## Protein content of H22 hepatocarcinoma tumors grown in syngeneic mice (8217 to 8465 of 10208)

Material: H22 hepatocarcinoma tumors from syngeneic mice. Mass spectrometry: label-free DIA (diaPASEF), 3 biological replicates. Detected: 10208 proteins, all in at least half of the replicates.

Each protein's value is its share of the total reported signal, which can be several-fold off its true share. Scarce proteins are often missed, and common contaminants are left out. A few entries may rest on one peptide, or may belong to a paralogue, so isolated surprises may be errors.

| gene name | name | abundance (ppm) | detected in |
| --- | --- | --- | --- |
| Ptpn3 | Tyrosine-protein phosphatase non-receptor type 3 | 2.5 | 3/3 |
| Brf1 | Transcription factor IIIB 90 kDa subunit | 2.5 | 3/3 |
| Thbd | Thrombomodulin | 2.5 | 3/3 |
| Klhdc2 | Kelch domain-containing protein 2 | 2.5 | 3/3 |
| Cep20 | Centrosomal protein 20 | 2.5 | 3/3 |
| Snx25 | Sorting nexin-25 | 2.5 | 3/3 |
| Hivep2 | Transcription factor HIVEP2 | 2.5 | 3/3 |
| Med29 | Mediator of RNA polymerase II transcription subunit 29 | 2.5 | 3/3 |
| Fam193b | Protein FAM193B | 2.5 | 3/3 |
| Rnf115 | E3 ubiquitin-protein ligase RNF115 | 2.5 | 3/3 |
| Jmjd7 | Bifunctional peptidase and (3S)-lysyl hydroxylase Jmjd7 | 2.5 | 3/3 |
| Uqcc5 | Ubiquinol-cytochrome c reductase complex assembly factor 5 | 2.5 | 3/3 |
| Suv39h2 | Histone-lysine N-methyltransferase SUV39H2 | 2.5 | 3/3 |
| Shroom4 | Protein Shroom4 | 2.5 | 3/3 |
| Abca5 | Cholesterol transporter ABCA5 | 2.5 | 3/3 |
| Slc8a1 | Sodium/calcium exchanger 1 | 2.5 | 3/3 |
| Chl1 | Neural cell adhesion molecule L1-like protein | 2.5 | 3/3 |
| Megf6 | Multiple epidermal growth factor-like domains protein 6 | 2.5 | 2/3 |
| Jam3 | Junctional adhesion molecule C | 2.5 | 3/3 |
| Mras | Ras-related protein M-Ras | 2.5 | 3/3 |
| Fam83g | Protein FAM83G | 2.5 | 3/3 |
| Znf609 | Zinc finger protein 609 | 2.5 | 3/3 |
| Dcun1d2 | DCN1-like protein 2 | 2.5 | 3/3 |
| Proser1 | Proline and serine-rich protein 1 | 2.5 | 3/3 |
| Tcf7l2 | Transcription factor 7-like 2 | 2.5 | 3/3 |
| Ltbp4 | Latent-transforming growth factor beta-binding protein 4 | 2.5 | 3/3 |
| Klf16 | Krueppel-like factor 16 | 2.5 | 3/3 |
| Usp22 | Ubiquitin carboxyl-terminal hydrolase 22 | 2.5 | 3/3 |
| Ap3m2 | AP-3 complex subunit mu-2 | 2.5 | 3/3 |
| Tcf4 | Transcription factor 4 | 2.5 | 3/3 |
| Ighmbp2 | DNA-binding protein SMUBP-2 | 2.5 | 3/3 |
| Unc119 | Protein unc-119 homolog A | 2.5 | 3/3 |
| Scarf1 | Scavenger receptor class F member 1 | 2.5 | 3/3 |
| Ino80b | INO80 complex subunit B | 2.5 | 3/3 |
| Togaram1 | TOG array regulator of axonemal microtubules protein 1 | 2.5 | 3/3 |
| Kif18b | Kinesin-like protein KIF18B | 2.5 | 3/3 |
| Slc44a3 | Choline transporter-like protein 3 | 2.5 | 3/3 |
| Herpud1 | Homocysteine-responsive endoplasmic reticulum-resident ubiquitin-like domain member 1 protein | 2.5 | 3/3 |
| Lrig1 | Leucine-rich repeats and immunoglobulin-like domains protein 1 | 2.5 | 3/3 |
| Mpnd | MPN domain-containing protein | 2.5 | 3/3 |
| Gpr39 | G-protein coupled receptor 39 | 2.5 | 2/3 |
| Arl13b | ADP-ribosylation factor-like protein 13B | 2.5 | 3/3 |
| Scara5 | Scavenger receptor class A member 5 | 2.5 | 3/3 |
| Ryr3 | Ryanodine receptor 3 | 2.5 | 3/3 |
| Ccdc61 | Centrosomal protein CCDC61 | 2.5 | 3/3 |
| Zbtb14 | Zinc finger and BTB domain-containing protein 14 | 2.5 | 3/3 |
| Arid3a | AT-rich interactive domain-containing protein 3A | 2.5 | 3/3 |
| Armcx3 | Armadillo repeat-containing X-linked protein 3 | 2.5 | 3/3 |
| Custos | Protein CUSTOS | 2.5 | 3/3 |
| Repin1 | DNA-binding protein REPIN1 | 2.5 | 3/3 |
| Cmah | Cytidine monophosphate-N-acetylneuraminic acid hydroxylase | 2.5 | 3/3 |
| Crlf2 | Cytokine receptor-like factor 2 | 2.5 | 3/3 |
| Rdh10 | Retinol dehydrogenase 10 | 2.5 | 3/3 |
| Gna12 | Guanine nucleotide-binding protein subunit alpha-12 | 2.5 | 3/3 |
| Dusp28 | Dual specificity phosphatase 28 | 2.5 | 3/3 |
| Nopchap1 | NOP protein chaperone 1 | 2.5 | 3/3 |
| Zc2hc1a | Zinc finger C2HC domain-containing protein 1A | 2.5 | 3/3 |
| Adamts4 | A disintegrin and metalloproteinase with thrombospondin motifs 4 | 2.5 | 3/3 |
| Traf3ip2 | E3 ubiquitin ligase TRAF3IP2 | 2.5 | 3/3 |
| Porcn | Protein-serine O-palmitoleoyltransferase porcupine | 2.5 | 3/3 |
| Grk5 | G protein-coupled receptor kinase 5 | 2.5 | 3/3 |
| Pgm5 | Phosphoglucomutase-like protein 5 | 2.5 | 3/3 |
| Slc7a8 | Large neutral amino acids transporter small subunit 2 | 2.5 | 3/3 |
| Sppl3 | Signal peptide peptidase-like 3 | 2.5 | 3/3 |
| Tlcd3a | TLC domain-containing protein 3A | 2.4 | 3/3 |
| Plxnb1 | Plexin-B1 | 2.4 | 3/3 |
| Gng7 | Guanine nucleotide-binding protein G(I)/G(S)/G(O) subunit gamma-7 | 2.4 | 3/3 |
| Ttyh2 | Protein tweety homolog 2 | 2.4 | 3/3 |
| Prg4 | Proteoglycan 4 | 2.4 | 3/3 |
| Paip2b | Polyadenylate-binding protein-interacting protein 2B | 2.4 | 3/3 |
| Cox6a2 | Cytochrome c oxidase subunit 6A2, mitochondrial | 2.4 | 3/3 |
| Tbc1d14 | TBC1 domain family member 14 | 2.4 | 3/3 |
| Adnp2 | Activity-dependent neuroprotector homeobox protein 2 | 2.4 | 3/3 |
| Trim26 | Tripartite motif-containing protein 26 | 2.4 | 3/3 |
| Prkd1 | Serine/threonine-protein kinase D1 | 2.4 | 3/3 |
| E2f3 | Transcription factor E2F3 | 2.4 | 3/3 |
| Dnai7 | Dynein axonemal intermediate chain 7 | 2.4 | 2/3 |
| Sass6 | Spindle assembly abnormal protein 6 homolog | 2.4 | 3/3 |
| Ralgapa2 | Ral GTPase-activating protein subunit alpha-2 | 2.4 | 3/3 |
| Slc25a37 | Mitoferrin-1 | 2.4 | 3/3 |
| Fyn | Tyrosine-protein kinase Fyn | 2.4 | 3/3 |
| Tdg | G/T mismatch-specific thymine DNA glycosylase | 2.4 | 3/3 |
| Tfb2m | Dimethyladenosine transferase 2, mitochondrial | 2.4 | 3/3 |
| Abcg1 | ATP-binding cassette sub-family G member 1 | 2.4 | 3/3 |
| Slf2 | SMC5-SMC6 complex localization factor protein 2 | 2.4 | 3/3 |
| Ncoa7 | Nuclear receptor coactivator 7 | 2.4 | 3/3 |
| Rc3h2 | Roquin-2 | 2.4 | 3/3 |
| Bnip3l | BCL2/adenovirus E1B 19 kDa protein-interacting protein 3-like | 2.4 | 3/3 |
| Zbtb43 | Zinc finger and BTB domain-containing protein 43 | 2.4 | 3/3 |
| Dmxl2 | DmX-like protein 2 | 2.4 | 3/3 |
| Azi2 | 5-azacytidine-induced protein 2 | 2.4 | 3/3 |
| Ms4a6d | Membrane-spanning 4-domains subfamily A member 6D | 2.4 | 3/3 |
| Mtf1 | Metal regulatory transcription factor 1 | 2.4 | 3/3 |
| Rad51d | DNA repair protein RAD51 homolog 4 | 2.4 | 3/3 |
| C9orf72 | Guanine nucleotide exchange factor C9orf72 homolog | 2.4 | 3/3 |
| Tnip2 | TNFAIP3-interacting protein 2 | 2.4 | 3/3 |
| Styk1 | Tyrosine-protein kinase STYK1 | 2.4 | 3/3 |
| Med12 | Mediator of RNA polymerase II transcription subunit 12 | 2.4 | 3/3 |
| Metap1d | Methionine aminopeptidase 1D, mitochondrial | 2.4 | 3/3 |
| Synpo2 | Synaptopodin-2 | 2.4 | 3/3 |
| Rtp4 | Receptor-transporting protein 4 | 2.4 | 3/3 |
| Resf1 | Retroelement silencing factor 1 | 2.4 | 3/3 |
| Ltbp3 | Latent-transforming growth factor beta-binding protein 3 | 2.4 | 3/3 |
| Tmem88 | Transmembrane protein 88 | 2.4 | 3/3 |
| Eif5a2 | Eukaryotic translation initiation factor 5A-2 | 2.4 | 3/3 |
| Hhatl | Protein-cysteine N-palmitoyltransferase HHAT-like protein | 2.4 | 3/3 |
| Ltbp1 | Latent-transforming growth factor beta-binding protein 1 | 2.4 | 3/3 |
| Med19 | Mediator of RNA polymerase II transcription subunit 19 | 2.4 | 3/3 |
| Rhbdd2 | Rhomboid domain-containing protein 2 | 2.4 | 3/3 |
| Lyset | Lysosomal enzyme trafficking factor | 2.4 | 3/3 |
| Ilrun | Protein ILRUN | 2.4 | 3/3 |
| Map4k1 | Mitogen-activated protein kinase kinase kinase kinase 1 | 2.4 | 3/3 |
| Slc25a31 | ADP/ATP translocase 4 | 2.4 | 2/3 |
| Nudt15 | Nucleotide triphosphate diphosphatase NUDT15 | 2.4 | 3/3 |
| Pinx1 | PIN2/TERF1-interacting telomerase inhibitor 1 | 2.4 | 3/3 |
| Fkbp1b | Peptidyl-prolyl cis-trans isomerase FKBP1B | 2.4 | 3/3 |
| Spag5 | Sperm-associated antigen 5 | 2.4 | 3/3 |
| Rad54b | DNA repair and recombination protein RAD54B | 2.4 | 3/3 |
| Ogfod2 | 2-oxoglutarate and iron-dependent oxygenase domain-containing protein 2 | 2.4 | 3/3 |
| Pcdhga4 | Protocadherin gamma-A4 | 2.4 | 3/3 |
| Bad | Bcl2-associated agonist of cell death | 2.4 | 3/3 |
| Mtus1 | Microtubule-associated tumor suppressor 1 homolog | 2.4 | 3/3 |
| Tbc1d20 | TBC1 domain family member 20 | 2.4 | 3/3 |
| Nudt7 | Peroxisomal coenzyme A diphosphatase NUDT7 | 2.4 | 3/3 |
| Meis1 | Homeobox protein Meis1 | 2.4 | 3/3 |
| Ccn1 | CCN family member 1 | 2.4 | 3/3 |
| Magi3 | Membrane-associated guanylate kinase, WW and PDZ domain-containing protein 3 | 2.4 | 3/3 |
| Rogdi | Protein rogdi homolog | 2.4 | 3/3 |
| Irf1 | Interferon regulatory factor 1 | 2.4 | 3/3 |
| Sppl2b | Signal peptide peptidase-like 2B | 2.4 | 3/3 |
| Plac9 | Placenta-specific protein 9 | 2.4 | 3/3 |
| Nsun7 | Putative methyltransferase NSUN7 | 2.4 | 3/3 |
| Triap1 | TP53-regulated inhibitor of apoptosis 1 | 2.4 | 3/3 |
| P4ha3 | Prolyl 4-hydroxylase subunit alpha-3 | 2.4 | 3/3 |
| Cdr2 | Cerebellar degeneration-related protein 2 | 2.3 | 3/3 |
| Ahr | Aryl hydrocarbon receptor | 2.3 | 3/3 |
| Snx21 | Sorting nexin-21 | 2.3 | 3/3 |
| Fbxo33 | F-box only protein 33 | 2.3 | 3/3 |
| Septin4 | Septin-4 | 2.3 | 3/3 |
| Tcp11l2 | T-complex protein 11-like protein 2 | 2.3 | 3/3 |
| Pklr | Pyruvate kinase PKLR | 2.3 | 3/3 |
| Tbc1d10c | Carabin | 2.3 | 3/3 |
| Det1 | DET1 homolog | 2.3 | 3/3 |
| Gp9 | Platelet glycoprotein IX | 2.3 | 3/3 |
| Il6st | Interleukin-6 receptor subunit beta | 2.3 | 3/3 |
| Ptp4a1 | Protein tyrosine phosphatase type IVA 1 | 2.3 | 3/3 |
| Nexn | Nexilin | 2.3 | 3/3 |
| Mrtfa | Myocardin-related transcription factor A | 2.3 | 3/3 |
| Prr12 | Proline-rich protein 12 | 2.3 | 3/3 |
| Bcl2l2 | Bcl-2-like protein 2 | 2.3 | 3/3 |
| Ssbp2 | Single-stranded DNA-binding protein 2 | 2.3 | 3/3 |
| Map4k3 | Mitogen-activated protein kinase kinase kinase kinase 3 | 2.3 | 3/3 |
| Sparcl1 | SPARC-like protein 1 | 2.3 | 3/3 |
| Fyb1 | FYN-binding protein 1 | 2.3 | 3/3 |
| Immp1l | Mitochondrial inner membrane protease subunit 1 | 2.3 | 3/3 |
| Phka1 | Phosphorylase b kinase regulatory subunit alpha, skeletal muscle isoform | 2.3 | 3/3 |
| Abcc5 | ATP-binding cassette sub-family C member 5 | 2.3 | 3/3 |
| Armc9 | LisH domain-containing protein ARMC9 | 2.3 | 3/3 |
| Tmem120b | Transmembrane protein 120B | 2.3 | 3/3 |
| Rbbp8 | DNA endonuclease RBBP8 | 2.3 | 3/3 |
| Uchl1 | Ubiquitin carboxyl-terminal hydrolase isozyme L1 | 2.3 | 3/3 |
| Rnf11 | RING finger protein 11 | 2.3 | 3/3 |
| Rarb | Retinoic acid receptor beta | 2.3 | 3/3 |
| Prkar1b | cAMP-dependent protein kinase type I-beta regulatory subunit | 2.3 | 3/3 |
| Esco1 | N-acetyltransferase ESCO1 | 2.3 | 3/3 |
| Col8a1 | Collagen alpha-1(VIII) chain | 2.3 | 3/3 |
| Itm2a | Integral membrane protein 2A | 2.3 | 3/3 |
| Clca2 | Calcium-activated chloride channel regulator 2 | 2.3 | 3/3 |
| Nipa2 | Magnesium transporter NIPA2 | 2.3 | 2/3 |
| Pex7 | Peroxisomal targeting signal 2 receptor | 2.3 | 3/3 |
| Nudt6 | Nucleoside diphosphate-linked moiety X motif 6 | 2.3 | 3/3 |
| Kmo | Kynurenine 3-monooxygenase | 2.3 | 3/3 |
| Dennd5b | DENN domain-containing protein 5B | 2.3 | 3/3 |
| Itih5 | Inter-alpha-trypsin inhibitor heavy chain H5 | 2.3 | 3/3 |
| Rgl2 | Ral guanine nucleotide dissociation stimulator-like 2 | 2.3 | 3/3 |
| Pigm | GPI alpha-1,4-mannosyltransferase I, catalytic subunit | 2.3 | 3/3 |
| Gtpbp6 | Putative GTP-binding protein 6 | 2.3 | 3/3 |
| Thap4 | Peroxynitrite isomerase THAP4 | 2.3 | 3/3 |
| Ctdsp2 | Carboxy-terminal domain RNA polymerase II polypeptide A small phosphatase 2 | 2.3 | 3/3 |
| Mb21d2 | Nucleotidyltransferase MB21D2 | 2.3 | 3/3 |
| Adhfe1 | Hydroxyacid-oxoacid transhydrogenase, mitochondrial | 2.3 | 3/3 |
| Rnf166 | E3 ubiquitin-protein ligase RNF166 | 2.3 | 3/3 |
| Mettl25 | Probable methyltransferase-like protein 25 | 2.3 | 3/3 |
| Msl1 | Male-specific lethal 1 homolog | 2.3 | 3/3 |
| Fastkd3 | FAST kinase domain-containing protein 3, mitochondrial | 2.3 | 3/3 |
| Icmt | Protein-S-isoprenylcysteine O-methyltransferase | 2.3 | 3/3 |
| Trim30a | Tripartite motif-containing protein 30A | 2.3 | 3/3 |
| Marchf6 | E3 ubiquitin-protein ligase MARCHF6 | 2.3 | 3/3 |
| Pdgfra | Platelet-derived growth factor receptor alpha | 2.3 | 3/3 |
| Tnks | Poly [ADP-ribose] polymerase tankyrase-1 | 2.3 | 3/3 |
| Gmeb1 | Glucocorticoid modulatory element-binding protein 1 | 2.2 | 3/3 |
| Spire1 | Protein spire homolog 1 | 2.2 | 3/3 |
| Smim1 | Small integral membrane protein 1 | 2.2 | 3/3 |
| Hdac5 | Histone deacetylase 5 | 2.2 | 3/3 |
| Prelid2 | PRELI domain-containing protein 2 | 2.2 | 3/3 |
| Tent5a | Terminal nucleotidyltransferase 5A | 2.2 | 3/3 |
| Ssc5d | Soluble scavenger receptor cysteine-rich domain-containing protein SSC5D | 2.2 | 3/3 |
| Dock4 | Dedicator of cytokinesis protein 4 | 2.2 | 3/3 |
| Ganc | Neutral alpha-glucosidase C | 2.2 | 3/3 |
| Mettl18 | Histidine protein methyltransferase 1 homolog | 2.2 | 3/3 |
| Lhpp | Phospholysine phosphohistidine inorganic pyrophosphate phosphatase | 2.2 | 3/3 |
| Siah1a | E3 ubiquitin-protein ligase SIAH1A | 2.2 | 3/3 |
| Abcc10 | ATP-binding cassette sub-family C member 10 | 2.2 | 3/3 |
| Alkbh2 | DNA oxidative demethylase ALKBH2 | 2.2 | 3/3 |
| Setd5 | Histone-lysine N-methyltransferase SETD5 | 2.2 | 3/3 |
| Arhgap31 | Rho GTPase-activating protein 31 | 2.2 | 3/3 |
| Samtor | S-adenosylmethionine sensor upstream of mTORC1 | 2.2 | 3/3 |
| Fcrla | Fc receptor-like A | 2.2 | 3/3 |
| Tpk1 | Thiamine pyrophosphokinase 1 | 2.2 | 3/3 |
| Rhbdf1 | Inactive rhomboid protein 1 | 2.2 | 3/3 |
| Cbx6 | Chromobox protein homolog 6 | 2.2 | 3/3 |
| Lrrc17 | Leucine-rich repeat-containing protein 17 | 2.2 | 3/3 |
| Prss23 | Serine protease 23 | 2.2 | 3/3 |
| Ezh1 | Histone-lysine N-methyltransferase EZH1 | 2.2 | 3/3 |
| P01652 | Ig kappa chain V-V region J606 | 2.2 | 3/3 |
| Znf608 | Zinc finger protein 608 | 2.2 | 3/3 |
| Klf12 | Krueppel-like factor 12 | 2.2 | 3/3 |
| Bbs2 | BBSome complex member BBS2 | 2.2 | 3/3 |
| Dusp6 | Dual specificity protein phosphatase 6 | 2.2 | 3/3 |
| Yaf2 | YY1-associated factor 2 | 2.2 | 3/3 |
| Mbnl3 | Muscleblind-like protein 3 | 2.2 | 3/3 |
| Mterf2 | Transcription termination factor 2, mitochondrial | 2.2 | 3/3 |
| Q9D2X8 | Uncharacterized protein C8orf76 homolog | 2.2 | 3/3 |
| Klk14 | Kallikrein-14 | 2.2 | 3/3 |
| Hdgfl3 | Hepatoma-derived growth factor-related protein 3 | 2.2 | 3/3 |
| Cacnb2 | Voltage-dependent L-type calcium channel subunit beta-2 | 2.2 | 3/3 |
| Znf672 | Zinc finger protein 672 | 2.2 | 3/3 |
| Dennd2b | DENN domain-containing protein 2B | 2.2 | 3/3 |
| Fbrs | Probable fibrosin-1 | 2.2 | 3/3 |
| Efcab14 | EF-hand calcium-binding domain-containing protein 14 | 2.2 | 3/3 |
| Pdcd7 | Programmed cell death protein 7 | 2.2 | 3/3 |
| Arhgap8 | Rho GTPase-activating protein 8 | 2.2 | 3/3 |
| Mthfr | Methylenetetrahydrofolate reductase (NADPH) | 2.2 | 3/3 |
| Ptcd1 | Pentatricopeptide repeat-containing protein 1, mitochondrial | 2.2 | 3/3 |
| Arid5a | AT-rich interactive domain-containing protein 5A | 2.2 | 3/3 |
| Rnf170 | E3 ubiquitin-protein ligase RNF170 | 2.2 | 3/3 |
| Srr | Serine racemase | 2.2 | 3/3 |
| Prorp | Mitochondrial ribonuclease P catalytic subunit | 2.2 | 3/3 |
| Col2a1 | Collagen alpha-1(II) chain | 2.2 | 2/3 |
| Hdac7 | Histone deacetylase 7 | 2.2 | 3/3 |
| Znf48 | Zinc finger protein 48 | 2.2 | 3/3 |
| Tifa | TRAF-interacting protein with FHA domain-containing protein A | 2.2 | 3/3 |
| Lrrc1 | Leucine-rich repeat-containing protein 1 | 2.2 | 3/3 |
| Cyb561d1 | Probable transmembrane reductase CYB561D1 | 2.2 | 3/3 |
| Znf8 | Zinc finger protein 8 | 2.2 | 3/3 |
| Tmem208 | Transmembrane protein 208 | 2.2 | 3/3 |
| Fam20c | Extracellular serine/threonine protein kinase FAM20C | 2.2 | 3/3 |
| Nebl | LIM zinc-binding domain-containing Nebulette | 2.2 | 2/3 |
| Col6a5 | Collagen alpha-5(VI) chain | 2.2 | 3/3 |